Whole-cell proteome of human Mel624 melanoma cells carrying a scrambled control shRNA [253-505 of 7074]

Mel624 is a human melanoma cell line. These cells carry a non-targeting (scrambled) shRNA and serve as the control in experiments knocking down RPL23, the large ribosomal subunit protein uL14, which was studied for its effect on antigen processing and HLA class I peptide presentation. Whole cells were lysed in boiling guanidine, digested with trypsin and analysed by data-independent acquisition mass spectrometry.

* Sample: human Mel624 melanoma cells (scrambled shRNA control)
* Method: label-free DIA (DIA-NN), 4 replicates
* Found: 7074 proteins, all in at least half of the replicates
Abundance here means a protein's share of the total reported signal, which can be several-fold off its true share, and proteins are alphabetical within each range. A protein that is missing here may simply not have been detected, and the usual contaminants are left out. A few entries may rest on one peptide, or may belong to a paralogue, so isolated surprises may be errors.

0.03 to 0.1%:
Gene	Protein name
ACAT1	Acetyl-CoA acetyltransferase, mitochondrial
ACO2	Aconitate hydratase, mitochondrial
AHNAK	Neuroblast differentiation-associated protein AHNAK
AIFM1	Apoptosis-inducing factor 1, mitochondrial
ALYREF	THO complex subunit 4
ARF3/ARF1	ADP-ribosylation factor 3
ARL6IP5	PRA1 family protein 3
ATP1B3	Sodium/potassium-transporting ATPase subunit beta-3
ATP2A2	Sarcoplasmic/endoplasmic reticulum calcium ATPase 2
ATP5PB	ATP synthase peripheral stalk subunit b, mitochondrial
ATRX	Transcriptional regulator ATRX
BCAP31	B-cell receptor-associated protein 31
CBX3	Chromobox protein homolog 3
CCDC71	Coiled-coil domain-containing protein 71
CCT3	T-complex protein 1 subunit gamma
CCT8	T-complex protein 1 subunit theta
CDK1/CDK4/CDK2/…	Cyclin-dependent kinase 1
CHCHD3	MICOS complex subunit MIC19
CLTA	Clathrin light chain A
CORO1C	Coronin-1C
COX5A	Cytochrome c oxidase subunit 5A, mitochondrial
COX6B1	Cytochrome c oxidase subunit 6B1
COX7C	Cytochrome c oxidase subunit 7C, mitochondrial
CPOX	Oxygen-dependent coproporphyrinogen-III oxidase, mitochondrial
CPT2	Carnitine O-palmitoyltransferase 2, mitochondrial
CYB5R3	NADH-cytochrome b5 reductase 3
DAZAP1	DAZ-associated protein 1
DDX17	Probable ATP-dependent RNA helicase DDX17
DDX18	ATP-dependent RNA helicase DDX18
DDX21	Nucleolar RNA helicase 2
DDX27	Probable ATP-dependent RNA helicase DDX27
DDX50/DDX21	ATP-dependent RNA helicase DDX50
DHCR7	7-dehydrocholesterol reductase
DHX15	ATP-dependent RNA helicase DHX15
DHX35	Probable ATP-dependent RNA helicase DHX35
DLAT	Dihydrolipoyllysine-residue acetyltransferase component of pyruvate dehydrogenase complex, mitochondrial
DLST	Dihydrolipoyllysine-residue succinyltransferase component of 2-oxoglutarate dehydrogenase complex, mitochondrial
DNAJB11	DnaJ homolog subfamily B member 11
EEA1	Early endosome antigen 1
EEF1A1	Elongation factor 1-alpha 1
EIF4A1/EIF4A2	Eukaryotic initiation factor 4A-I
ELAVL1	ELAV-like protein 1
ERP29	Endoplasmic reticulum resident protein 29
ERP44	Endoplasmic reticulum resident protein 44
EWSR1	RNA-binding protein EWS
FASN	Fatty acid synthase
FAU	Ubiquitin-like FUBI-ribosomal protein eS30 fusion protein
FH	Fumarate hydratase, mitochondrial
FKBP1A	Peptidyl-prolyl cis-trans isomerase FKBP1A
GLS2	Glutaminase liver isoform, mitochondrial
GLUD1/GLUD2	Glutamate dehydrogenase 1, mitochondrial
GNG12	Guanine nucleotide-binding protein G(I)/G(S)/G(O) subunit gamma-12
GNL3	Guanine nucleotide-binding protein-like 3
GPI	Glucose-6-phosphate isomerase
GRPEL1	GrpE protein homolog 1, mitochondrial
GSN	Gelsolin
GSTO1	Glutathione S-transferase omega-1
GTF3C5	General transcription factor 3C polypeptide 5
HADH	Hydroxyacyl-coenzyme A dehydrogenase, mitochondrial
HDGF	Hepatoma-derived growth factor
HIBADH	3-hydroxyisobutyrate dehydrogenase, mitochondrial
HLA-B/HLA-A/HLA-E	HLA class I histocompatibility antigen, B alpha chain
HMGB1	High mobility group protein B1
HNRNPA0	Heterogeneous nuclear ribonucleoprotein A0
HNRNPAB	Heterogeneous nuclear ribonucleoprotein A/B
HNRNPF	Heterogeneous nuclear ribonucleoprotein F
HNRNPUL2	Heterogeneous nuclear ribonucleoprotein U-like protein 2
HP1BP3	Heterochromatin protein 1-binding protein 3
HSD17B10	3-hydroxyacyl-CoA dehydrogenase type-2
IGF2BP2	Insulin-like growth factor 2 mRNA-binding protein 2
IMMT	MICOS complex subunit MIC60
KHSRP	Far upstream element-binding protein 2
KPNB1	Importin subunit beta-1
LAMP2	Lysosome-associated membrane glycoprotein 2
LMNB2	Lamin-B2
LRPAP1	Alpha-2-macroglobulin receptor-associated protein
MAP3K19	Mitogen-activated protein kinase kinase kinase 19
MARCKSL1	MARCKS-related protein
MATR3	Matrin-3
MCAM	Cell surface glycoprotein MUC18
MGA	MAX gene-associated protein
MOGS	Mannosyl-oligosaccharide glucosidase
MSN	Moesin
MYBBP1A	Myb-binding protein 1A
MYDGF	Myeloid-derived growth factor
MYL6	Myosin light polypeptide 6
MYL6B/MYL6	Myosin light chain 6B
NCAPH	Condensin complex subunit 2
NDUFA4	Cytochrome c oxidase subunit NDUFA4
NDUFB10	NADH dehydrogenase [ubiquinone] 1 beta subcomplex subunit 10
NDUFB11	NADH dehydrogenase [ubiquinone] 1 beta subcomplex subunit 11, mitochondrial
NDUFB8	NADH dehydrogenase [ubiquinone] 1 beta subcomplex subunit 8, mitochondrial
NDUFC2	NADH dehydrogenase [ubiquinone] 1 subunit C2
NDUFS3	NADH dehydrogenase [ubiquinone] iron-sulfur protein 3, mitochondrial
NDUFV1	NADH dehydrogenase [ubiquinone] flavoprotein 1, mitochondrial
NNT	NAD(P) transhydrogenase, mitochondrial
NOP56	Nucleolar protein 56
NOP58	Nucleolar protein 58
NUMA1	Nuclear mitotic apparatus protein 1
PA2G4	Proliferation-associated protein 2G4
PARK7	Parkinson disease protein 7
PARP1	Poly [ADP-ribose] polymerase 1
PCNA	Proliferating cell nuclear antigen
PFN1	Profilin-1
PGK1	Phosphoglycerate kinase 1
PGRMC1	Membrane-associated progesterone receptor component 1
PHYKPL	5-phosphohydroxy-L-lysine phospho-lyase
PLOD3	Multifunctional procollagen lysine hydroxylase and glycosyltransferase LH3
POR	NADPH--cytochrome P450 reductase
PPFIA1	Liprin-alpha-1
PPIF	Peptidyl-prolyl cis-trans isomerase F, mitochondrial
PRPF19	Pre-mRNA-processing factor 19
PSMA1	Proteasome subunit alpha type-1
PTBP1	Polypyrimidine tract-binding protein 1
RAB5C	Ras-related protein Rab-5C
RAB6A	Ras-related protein Rab-6A
RAC3/RAC1	Ras-related C3 botulinum toxin substrate 3
RACK1	Small ribosomal subunit protein RACK1
RALA/RALB	Ras-related protein Ral-A
RALYL	RNA-binding Raly-like protein
RAP1B/RAP1A	Ras-related protein Rap-1b
RBBP4	Histone-binding protein RBBP4
RBM14	RNA-binding protein 14
RBM39	RNA-binding protein 39
RBM4B/RBM4	RNA-binding protein 4B
RBMXL2/RBMX	RNA-binding motif protein, X-linked-like-2
RHOA	Transforming protein RhoA
RNPS1	RNA-binding protein with serine-rich domain 1
RPL18A	Large ribosomal subunit protein eL20
RPL19	Large ribosomal subunit protein eL19
RPL21	Large ribosomal subunit protein eL21
RPL24	Large ribosomal subunit protein eL24
RPL32	Large ribosomal subunit protein eL32
RPL35	Large ribosomal subunit protein uL29
RPL36	Large ribosomal subunit protein eL36
RPL36A/RPL36AL	Large ribosomal subunit protein eL42
RPL39/RPL39P5	Large ribosomal subunit protein eL39
RPL5	Large ribosomal subunit protein uL18
RPLP0	Large ribosomal subunit protein uL10
RPLP2	Large ribosomal subunit protein P2
RPN2	Dolichyl-diphosphooligosaccharide--protein glycosyltransferase subunit 2
RPS12	Small ribosomal subunit protein eS12
RPS16	Small ribosomal subunit protein uS9
RPS17	Small ribosomal subunit protein eS17
RPS4X	Small ribosomal subunit protein eS4, X isoform
RPS5	Small ribosomal subunit protein uS7
RPS9	Small ribosomal subunit protein uS4
S100A6	Protein S100-A6
SAFB	Scaffold attachment factor B1
SAFB2/SAFB	Scaffold attachment factor B2
SEC22B	Vesicle-trafficking protein SEC22b
SEC61B	Protein transport protein Sec61 subunit beta
SERPINH1	Serpin H1
SET	Protein SET
SF3A2	Splicing factor 3A subunit 2
SF3B2	Splicing factor 3B subunit 2
SFXN1	Sideroflexin-1
SLC1A4	Neutral amino acid transporter A
SLC25A13	Electrogenic aspartate/glutamate antiporter SLC25A13, mitochondrial
SLC25A4/SLC25A6	ADP/ATP translocase 1
SNRPD1	Small nuclear ribonucleoprotein Sm D1
SNRPD3	Small nuclear ribonucleoprotein Sm D3
SPCS2	Signal peptidase complex subunit 2
SPOUT1	28S rRNA (uridine-N(3))-methyltransferase
SPTBN1	Spectrin beta chain, non-erythrocytic 1
SPTBN2/SPTB/SPTBN1	Spectrin beta chain, non-erythrocytic 2
SRP9	Signal recognition particle 9 kDa protein
SRRM2	Serine/arginine repetitive matrix protein 2
SRSF10	Serine/arginine-rich splicing factor 10
SRSF6	Serine/arginine-rich splicing factor 6
SSR1	Translocon-associated protein subunit alpha
STOML2	Stomatin-like protein 2, mitochondrial
STX3	Syntaxin-3
SUCLG1	Succinate--CoA ligase [ADP/GDP-forming] subunit alpha, mitochondrial
SUMO1P1/SUMO1	Small ubiquitin-related modifier 5
TAGLN2	Transgelin-2
TANC2	Protein TANC2
TARDBP	TAR DNA-binding protein 43
TFRC	Transferrin receptor protein 1
THRAP3	Thyroid hormone receptor-associated protein 3
TIMM13	Mitochondrial import inner membrane translocase subunit Tim13
TKT	Transketolase
TMPO	Lamina-associated polypeptide 2, isoforms beta/gamma
TMX1	Thioredoxin-related transmembrane protein 1
TOMM20	Mitochondrial import receptor subunit TOM20 homolog
TOP1	DNA topoisomerase 1
TPM4	Tropomyosin alpha-4 chain
TUT4	Terminal uridylyltransferase 4
TXNDC12	Thioredoxin domain-containing protein 12
U2AF2	Splicing factor U2AF 65 kDa subunit
UCHL1	Ubiquitin carboxyl-terminal hydrolase isozyme L1
UQCRC1	Cytochrome b-c1 complex subunit 1, mitochondrial
UQCRC2	Cytochrome b-c1 complex subunit 2, mitochondrial
UQCRFS1	Cytochrome b-c1 complex subunit Rieske, mitochondrial
VAPA	Vesicle-associated membrane protein-associated protein A
VCP	Transitional endoplasmic reticulum ATPase
XRCC6	X-ray repair cross-complementing protein 6
YWHAB/YWHAG	14-3-3 protein beta/alpha
YWHAG	14-3-3 protein gamma

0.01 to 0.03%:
Gene	Description
ACADM	Medium-chain specific acyl-CoA dehydrogenase, mitochondrial
CD44	CD44 antigen
CD47	Leukocyte surface antigen CD47
CLIC1	Chloride intracellular channel protein 1
CLTC	Clathrin heavy chain 1
CNP	2',3'-cyclic-nucleotide 3'-phosphodiesterase
COLGALT1	Procollagen galactosyltransferase 1
CTTN	Src substrate cortactin
DDX39B	Spliceosome RNA helicase DDX39B
DNAJB6	DnaJ homolog subfamily B member 6
DYNLL1/DYNLL2	Dynein light chain 1, cytoplasmic
ECHS1	Enoyl-CoA hydratase, mitochondrial
FKBP10	Peptidyl-prolyl cis-trans isomerase FKBP10
GSTK1	Glutathione S-transferase kappa 1
GSTP1	Glutathione S-transferase P
HSD17B12	Very-long-chain 3-oxoacyl-CoA reductase
IDH3B	Isocitrate dehydrogenase [NAD] subunit beta, mitochondrial
IGF2BP3/IGF2BP1/IGF2BP2	Insulin-like growth factor 2 mRNA-binding protein 3
MACROD1	ADP-ribose glycohydrolase MACROD1
MARCKS	Myristoylated alanine-rich C-kinase substrate
MIX23	Protein MIX23
MLEC	Malectin
MTDH	Protein LYRIC
MYO5A	Unconventional myosin-Va
NADK2	NAD kinase 2, mitochondrial
NDUFA10	NADH dehydrogenase [ubiquinone] 1 alpha subcomplex subunit 10, mitochondrial
NDUFS1	NADH-ubiquinone oxidoreductase 75 kDa subunit, mitochondrial
NOLC1	Nucleolar and coiled-body phosphoprotein 1
OCIAD1	OCIA domain-containing protein 1
PABPC4	Polyadenylate-binding protein 4
PGAM1	Phosphoglycerate mutase 1
PIK3C3	Phosphatidylinositol 3-kinase catalytic subunit type 3
PMEL	Melanocyte protein PMEL
POLD1	DNA polymerase delta catalytic subunit
POU3F1	POU domain, class 3, transcription factor 1
RAB8A	Ras-related protein Rab-8A
RPS10	Small ribosomal subunit protein eS10
RPS15	Small ribosomal subunit protein uS19
RRS1	Ribosome biogenesis regulatory protein homolog
RTN4	Reticulon-4
SARNP	SAP domain-containing ribonucleoprotein
SARS2	Serine--tRNA ligase, mitochondrial
SCP2	Sterol carrier protein 2
SLC25A12/SLC25A13	Electrogenic aspartate/glutamate antiporter SLC25A12, mitochondrial
SMARCC2/SMARCC1	SWI/SNF complex subunit SMARCC2
SMC1A	Structural maintenance of chromosomes protein 1A
SNRPA1	U2 small nuclear ribonucleoprotein A'
SOD2	Superoxide dismutase [Mn], mitochondrial
SPTAN1	Spectrin alpha chain, non-erythrocytic 1
STT3A	Dolichyl-diphosphooligosaccharide--protein glycosyltransferase subunit STT3A
TECR	Very-long-chain enoyl-CoA reductase
TPT1	Translationally-controlled tumor protein
TRIM28	Transcription intermediary factor 1-beta
XRCC5	X-ray repair cross-complementing protein 5